**Neurospora crassa Flavin dependent monooxygenase (NCU03755) [Q1K7B9]**

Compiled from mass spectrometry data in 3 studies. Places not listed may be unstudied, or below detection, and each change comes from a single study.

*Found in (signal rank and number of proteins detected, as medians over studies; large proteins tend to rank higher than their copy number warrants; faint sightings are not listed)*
conidia  no. 510 of 3600 (1 study)
mycelium  no. 990 of 3600 (1 study)
cultured cells  no. 1000 of 3200 (2 studies, 460 to 1600)